## Homo sapiens Oxidative stress-induced growth inhibitor 2 (OSGIN2)

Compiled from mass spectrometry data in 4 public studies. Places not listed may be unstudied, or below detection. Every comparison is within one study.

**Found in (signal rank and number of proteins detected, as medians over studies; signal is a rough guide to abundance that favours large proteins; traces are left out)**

skeletal muscle — rank 2000 of 5100 (1 study)

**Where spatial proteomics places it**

cytosol (UniProt gives midbody) — NCI-H1975 cells

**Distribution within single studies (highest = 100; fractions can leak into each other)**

SK-BR-3 cells 100, HCC1954 cells 76, LCC2 cells 63, MCF7 cells 60, down to HCC1187 cells 44
Kasumi-2 cells 100, Jurkat cells 86, HPB-ALL cells 83, TANOUE cells 55, down to MHH-CALL-4 cells 23

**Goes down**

human NCI-H1944 lung adenocarcinoma cells | IFN-γ (24 h) vs no IFN-γ, both with PTP4A1 siRNA | 1.6× (n=3)